## PF3D7_0919000 Nucleosome assembly protein in Plasmodium falciparum

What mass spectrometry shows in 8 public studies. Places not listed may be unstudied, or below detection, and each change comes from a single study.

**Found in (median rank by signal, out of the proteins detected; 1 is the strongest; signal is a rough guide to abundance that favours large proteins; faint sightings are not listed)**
  cultured cells (Plasmodium falciparum with Homo sapiens) [#34 of 2500 (1 study)]
  cultured cells [#48 of 3500 (3 studies, 11 to 210)]
  stage V gametocytes [#43 of 2300 (1 study)]
  asexual blood stage (Plasmodium falciparum with Homo sapiens) [#89 of 5900 (1 study)]
  gametocytes [#350 of 4300 (1 study)]

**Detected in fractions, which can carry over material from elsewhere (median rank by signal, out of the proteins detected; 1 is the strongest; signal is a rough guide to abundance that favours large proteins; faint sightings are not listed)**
  gametocytes, 35-45% sucrose fraction [#75 of 1700 (1 study)]
  gametocytes, 25-35% sucrose fraction [#82 of 1600 (1 study)]
  gametocytes, 45-60% sucrose fraction [#110 of 1700 (1 study)]

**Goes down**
  Plasmodium falciparum IGP2 gametocytes in cultured human red blood cells | DPL deletion vs wild type, day 12 | 1.8x (n=4)

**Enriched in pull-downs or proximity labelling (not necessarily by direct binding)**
  GFP-trap pull-downs from nuclear extract of mixed-stage asexual Plasmodium falciparum 3D7 parasites | PHD2-GFP pull-down vs control beads | 15x (n=4)
  GFP-trap pull-downs from nuclear extract of mixed-stage asexual Plasmodium falciparum 3D7 parasites | BDP1-GFP pull-down vs control beads | 4.5x (n=4)
  GFP-trap pull-downs from nuclear extract of mixed-stage asexual Plasmodium falciparum 3D7 parasites | PF3D7_0306100-GFP pull-down vs control beads | 4.7x (n=4)
  GFP-trap pull-downs from nuclear extract of mixed-stage asexual Plasmodium falciparum 3D7 parasites | PF3D7_1225200-GFP pull-down vs control beads | 9.7x (n=4)
  GFP-trap pull-downs from nuclear extract of mixed-stage asexual Plasmodium falciparum 3D7 parasites | PF3D7_1451200-GFP pull-down vs control beads | 9.8x (n=4)